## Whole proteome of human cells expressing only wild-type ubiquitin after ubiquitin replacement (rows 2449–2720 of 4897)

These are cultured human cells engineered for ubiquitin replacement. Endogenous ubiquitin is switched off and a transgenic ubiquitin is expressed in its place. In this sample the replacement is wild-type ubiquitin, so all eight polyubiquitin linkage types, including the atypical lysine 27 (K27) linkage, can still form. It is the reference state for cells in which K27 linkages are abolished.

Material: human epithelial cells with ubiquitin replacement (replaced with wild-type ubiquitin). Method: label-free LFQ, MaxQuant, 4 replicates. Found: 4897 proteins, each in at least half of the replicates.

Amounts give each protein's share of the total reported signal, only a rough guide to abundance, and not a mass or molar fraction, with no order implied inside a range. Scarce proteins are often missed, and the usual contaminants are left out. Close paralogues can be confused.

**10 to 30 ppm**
gene_name,description
AARS2,"Alanine--tRNA ligase, mitochondrial"
ABCF3,ATP-binding cassette sub-family F member 3
ABI1,Abl interactor 1
ABLIM1,Actin-binding LIM protein 1
ACACA,Acetyl-CoA carboxylase 1
ACADSB,"Short/branched chain specific acyl-CoA dehydrogenase, mitochondrial"
ACAT2,"Acetyl-CoA acetyltransferase, cytosolic"
ACOX1,Peroxisomal acyl-coenzyme A oxidase 1
ACSF2,"Medium-chain acyl-CoA ligase ACSF2, mitochondrial"
ADAM10,Disintegrin and metalloproteinase domain-containing protein 10
ADAM17,Disintegrin and metalloproteinase domain-containing protein 17
ADAM9,Disintegrin and metalloproteinase domain-containing protein 9
ADPRS,ADP-ribosylhydrolase ARH3
AKR7A2,Aflatoxin B1 aldehyde reductase member 2
APOBEC3C,DNA dC->dU-editing enzyme APOBEC-3C
ARG1,Arginase-1
ARG2,"Arginase-2, mitochondrial"
ARGLU1,Arginine and glutamate-rich protein 1
ARL3,ADP-ribosylation factor-like protein 3
ARMC1,Armadillo repeat-containing protein 1
ARPC5L,Actin-related protein 2/3 complex subunit 5-like protein
ASCC3,Activating signal cointegrator 1 complex subunit 3
ASH2L,Set1/Ash2 histone methyltransferase complex subunit ASH2
BCAP29,B-cell receptor-associated protein 29
BCL2L1,Bcl-2-like protein 1
BCL2L13,Bcl-2-like protein 13
BID,BH3-interacting domain death agonist
BNIP1,Vesicle transport protein SEC20
BRK1,Protein BRICK1
CANT1,Soluble calcium-activated nucleotidase 1
CAPG,Macrophage-capping protein
CCDC12,Coiled-coil domain-containing protein 12
CCN1,CCN family member 1
CD276,CD276 antigen
CD55,Complement decay-accelerating factor
CD63,CD63 antigen
CD70,CD70 antigen
CDCA5,Sororin
CDCA8,Borealin
CDK5RAP3,CDK5 regulatory subunit-associated protein 3
CDK7,Cyclin-dependent kinase 7
CFAP20,Cilia- and flagella-associated protein 20
CFDP1,Craniofacial development protein 1
CGAS,Cyclic GMP-AMP synthase
CHCHD4,Mitochondrial intermembrane space import and assembly protein 40
CHD8,Chromodomain-helicase-DNA-binding protein 8
CHMP1A,Charged multivesicular body protein 1a
CHTOP,Chromatin target of PRMT1 protein
CKS1B,Cyclin-dependent kinases regulatory subunit 1
CLIP1,CAP-Gly domain-containing linker protein 1
CLN6,Ceroid-lipofuscinosis neuronal protein 6
CLNS1A,Methylosome subunit pICln
CMC2,COX assembly mitochondrial protein 2 homolog
CNOT9,CCR4-NOT transcription complex subunit 9
COG5,Conserved oligomeric Golgi complex subunit 5
COLGALT1,Procollagen galactosyltransferase 1
COQ9,"Ubiquinone biosynthesis protein COQ9, mitochondrial"
COX20,"Cytochrome c oxidase assembly protein COX20, mitochondrial"
CPNE1,Copine-1
CREB1/ATF1/CREM,Cyclic AMP-responsive element-binding protein 1
CTSL,Procathepsin L
CUL5,Cullin-5
CUSTOS,Protein CUSTOS
DCAF7,DDB1- and CUL4-associated factor 7
DDRGK1,DDRGK domain-containing protein 1
DGKA,Diacylglycerol kinase alpha
DHX16,Pre-mRNA-splicing factor ATP-dependent RNA helicase DHX16
DIDO1,Death-inducer obliterator 1
DNAJB12,DnaJ homolog subfamily B member 12
DNAJC19,Mitochondrial import inner membrane translocase subunit TIM14
DNAJC5,DnaJ homolog subfamily C member 5
DOLPP1,Dolichyldiphosphatase 1
DYNC1I2,Cytoplasmic dynein 1 intermediate chain 2
EARS2,"Nondiscriminating glutamyl-tRNA synthetase EARS2, mitochondrial"
ECE1,Endothelin-converting enzyme 1
EGFR,Epidermal growth factor receptor
EPHB2,Ephrin type-B receptor 2
ERBIN,Erbin
EXOC1,Exocyst complex component 1
EXOSC5,Exosome complex component RRP46
FAM210A,Protein FAM210A
FAM3C,Protein FAM3C
FAM91A1,Protein FAM91A1
FASTKD5,"FAST kinase domain-containing protein 5, mitochondrial"
FBLL1,RNA 2'-O-methyltransferase FBLL1
FDFT1,Squalene synthase
FIS1,Mitochondrial fission 1 protein
FNBP4,Formin-binding protein 4
FOSL1,Fos-related antigen 1
FRYL,Protein furry homolog-like
FTH1,Ferritin heavy chain
FXN,"Frataxin, mitochondrial"
GINS2,DNA replication complex GINS protein PSF2
GINS3,DNA replication complex GINS protein PSF3
GIT1,ARF GTPase-activating protein GIT1
GNG5,Guanine nucleotide-binding protein G(I)/G(S)/G(O) subunit gamma-5
GTF2E2,Transcription initiation factor IIE subunit beta
GTF3C3,General transcription factor 3C polypeptide 3
GYG1,Glycogenin-1
HAX1,HCLS1-associated protein X-1
HCCS,Holocytochrome c-type synthase
HERC1,Probable E3 ubiquitin-protein ligase HERC1
HMGB3,High mobility group protein B3
HMGN4,High mobility group nucleosome-binding domain-containing protein 4
HMOX1,Heme oxygenase 1
HSF1,Heat shock factor protein 1
HSP90AB4P,Putative heat shock protein HSP 90-beta 4
ILVBL,2-hydroxyacyl-CoA lyase 2
KIN,DNA/RNA-binding protein KIN17
KPNA1,Importin subunit alpha-5
LAMTOR5,Ragulator complex protein LAMTOR5
LPP,Lipoma-preferred partner
LRRC40,Leucine-rich repeat-containing protein 40
LSM14B,Protein LSM14 homolog B
LUC7L,Putative RNA-binding protein Luc7-like 1
MAP1B,Microtubule-associated protein 1B
MAPKAPK3,MAP kinase-activated protein kinase 3
MARK2,Serine/threonine-protein kinase MARK2
MBD3,Methyl-CpG-binding domain protein 3
MCFD2,Multiple coagulation factor deficiency protein 2
MED23,Mediator of RNA polymerase II transcription subunit 23
MED4,Mediator of RNA polymerase II transcription subunit 4
MEMO1,Protein MEMO1
METAP2,Methionine aminopeptidase 2
METTL3,N(6)-adenosine-methyltransferase catalytic subunit METTL3
MGAT2,"Alpha-1,6-mannosyl-glycoprotein 2-beta-N-acetylglucosaminyltransferase"
MORC2,ATPase MORC2
MRM3,"rRNA methyltransferase 3, mitochondrial"
MRPL18,Large ribosomal subunit protein uL18m
MRPL40,Large ribosomal subunit protein mL40
MRPL55,Large ribosomal subunit protein mL55
MRPS33,Small ribosomal subunit protein mS33
NAXE,NAD(P)H-hydrate epimerase
NDC1,Nucleoporin NDC1
NDUFA7,NADH dehydrogenase [ubiquinone] 1 alpha subcomplex subunit 7
NDUFB6,NADH dehydrogenase [ubiquinone] 1 beta subcomplex subunit 6
NDUFB8,"NADH dehydrogenase [ubiquinone] 1 beta subcomplex subunit 8, mitochondrial"
NELFE,Negative elongation factor E
NEXN,Nexilin
NF2,Merlin
NFKB1,Nuclear factor NF-kappa-B p105 subunit
NFYC,Nuclear transcription factor Y subunit gamma
NIPBL,Nipped-B-like protein
NNMT,Nicotinamide N-methyltransferase
NOA1,Nitric oxide-associated protein 1
NOL8,Nucleolar protein 8
NTM,Neurotrimin
NTMT1,N-terminal Xaa-Pro-Lys N-methyltransferase 1
NUCKS1,Nuclear ubiquitous casein and cyclin-dependent kinase substrate 1
NUDCD3,NudC domain-containing protein 3
NUMB,Protein numb homolog
ORC5,Origin recognition complex subunit 5
OSBPL10,Oxysterol-binding protein-related protein 10
OXA1L,Mitochondrial inner membrane protein OXA1L
OXSM,"3-oxoacyl-[acyl-carrier-protein] synthase, mitochondrial"
PAFAH1B1,Platelet-activating factor acetylhydrolase IB subunit beta
PCID2,PCI domain-containing protein 2
PCM1,Pericentriolar material 1 protein
PDCL3,Phosducin-like protein 3
PDIA5,Protein disulfide-isomerase A5
PDLIM2,PDZ and LIM domain protein 2
PEX11B,Peroxisomal membrane protein 11B
PEX16,Peroxisomal membrane protein PEX16
PFKFB2,"6-phosphofructo-2-kinase/fructose-2,6-bisphosphatase 2"
PHPT1,14 kDa phosphohistidine phosphatase
PI4K2A,Phosphatidylinositol 4-kinase type 2-alpha
PIGK,GPI-anchor transamidase
PKP3,Plakophilin-3
PLEK2,Pleckstrin-2
PLK1,Serine/threonine-protein kinase PLK1
PML,Protein PML
POLR1B,DNA-directed RNA polymerase I subunit RPA2
POLR2G,DNA-directed RNA polymerase II subunit RPB7
POLR2L,"DNA-directed RNA polymerases I, II, and III subunit RPABC5"
POLR3C,DNA-directed RNA polymerase III subunit RPC3
POLRMT,"DNA-directed RNA polymerase, mitochondrial"
PPP4R1,Serine/threonine-protein phosphatase 4 regulatory subunit 1
PRCC,Proline-rich protein PRCC
PRKACA/PRKACB,cAMP-dependent protein kinase catalytic subunit alpha
PRKAG1,5'-AMP-activated protein kinase subunit gamma-1
PRKCD,Protein kinase C delta type
PRP4K,Serine/threonine-protein kinase PRP4 homolog
PRPF38B,Pre-mRNA-splicing factor 38B
PRPSAP2,Phosphoribosyl pyrophosphate synthase-associated protein 2
PSMB9,Proteasome subunit beta type-9
PSME3IP1,PSME3-interacting protein
PSME4,Proteasome activator complex subunit 4
PTGFRN,Prostaglandin F2 receptor negative regulator
PTP4A2,Protein tyrosine phosphatase type IVA 2
PTPA,Serine/threonine-protein phosphatase 2A activator
PURB,Transcriptional regulator protein Pur-beta
QKI,KH domain-containing RNA-binding protein QKI
QTRT2,Queuine tRNA-ribosyltransferase accessory subunit 2
RAB11FIP1,Rab11 family-interacting protein 1
RAB11FIP5,Rab11 family-interacting protein 5
RAB31,Ras-related protein Rab-31
RAB3B,Ras-related protein Rab-3B
RBBP5,Retinoblastoma-binding protein 5
RBM42,RNA-binding protein 42
RCN2,Reticulocalbin-2
RIC8A,Chaperone Ric-8A
RIPK1,Receptor-interacting serine/threonine-protein kinase 1
RPIA,Ribose-5-phosphate isomerase
SAP30BP,SAP30-binding protein
SARS2,"Serine--tRNA ligase, mitochondrial"
SCAF11,Protein SCAF11
SDC4,Syndecan-4
SEC11C,Signal peptidase complex catalytic subunit SEC11C
SEC24B,Protein transport protein Sec24B
SEPHS1,"Selenide, water dikinase 1"
SIGMAR1,Sigma non-opioid intracellular receptor 1
SLAIN2,SLAIN motif-containing protein 2
SLC12A4,Solute carrier family 12 member 4
SLC25A11,Mitochondrial 2-oxoglutarate/malate carrier protein
SLC25A4,ADP/ATP translocase 1
SLC2A3/SLC2A14,"Solute carrier family 2, facilitated glucose transporter member 3"
SLC43A3,Equilibrative nucleobase transporter 1
SLX9,Ribosome biogenesis protein SLX9 homolog
SMAP,Small acidic protein
SMG8,Nonsense-mediated mRNA decay factor SMG8
SMIM12,Small integral membrane protein 12
SMN1,Survival motor neuron protein
SMPDL3B,Acid sphingomyelinase-like phosphodiesterase 3b
SMS,Spermine synthase
SNX12,Sorting nexin-12
SNX27,Sorting nexin-27
SPATA20,Spermatogenesis-associated protein 20
SPATS2,Spermatogenesis-associated serine-rich protein 2
SPECC1L,Cytospin-A
STIM1,Stromal interaction molecule 1
STK26,Serine/threonine-protein kinase 26
STX5,Syntaxin-5
SUMO3,Small ubiquitin-related modifier 3
SUZ12,Polycomb protein SUZ12
TACC3,Transforming acidic coiled-coil-containing protein 3
TBCD,Tubulin-specific chaperone D
TENT4B,Terminal nucleotidyltransferase 4B
TFB1M,"Dimethyladenosine transferase 1, mitochondrial"
THOP1,Thimet oligopeptidase
TIMM17B,Mitochondrial import inner membrane translocase subunit Tim17-B
TMA16,Translation machinery-associated protein 16
TMED4,Transmembrane emp24 domain-containing protein 4
TMEM11,"Transmembrane protein 11, mitochondrial"
TMEM201,Transmembrane protein 201
TMEM65,Transmembrane protein 65
TMEM97,Sigma intracellular receptor 2
TMX3,Protein disulfide-isomerase TMX3
TOMM7,Mitochondrial import receptor subunit TOM7 homolog
TPBG,Trophoblast glycoprotein
TRAPPC3,Trafficking protein particle complex subunit 3
TRIM21,E3 ubiquitin-protein ligase TRIM21
TRMT61B,"tRNA (adenine(58)-N(1))-methyltransferase, mitochondrial"
TST,Thiosulfate sulfurtransferase
TTC9C,Tetratricopeptide repeat protein 9C
TTI1,TELO2-interacting protein 1 homolog
TXNDC9,Thioredoxin domain-containing protein 9
TXNL4A,Thioredoxin-like protein 4A
UBA3,NEDD8-activating enzyme E1 catalytic subunit
UBE2E1/UBE2E2/UBE2E3,Ubiquitin-conjugating enzyme E2 E1
UBE2H,Ubiquitin-conjugating enzyme E2 H
UBE2T,Ubiquitin-conjugating enzyme E2 T
UBE2Z,Ubiquitin-conjugating enzyme E2 Z
UBE4B,Ubiquitin conjugation factor E4 B
UFSP2,Ufm1-specific protease 2
UQCC2,Ubiquinol-cytochrome c reductase complex assembly factor 2
USP32,Ubiquitin carboxyl-terminal hydrolase 32
VTA1,Vacuolar protein sorting-associated protein VTA1 homolog
WASHC5,WASH complex subunit 5
WDR26,WD repeat-containing protein 26
WNK1,Serine/threonine-protein kinase WNK1
ZC3H4,Zinc finger CCCH domain-containing protein 4
ZNF24,Zinc finger protein 24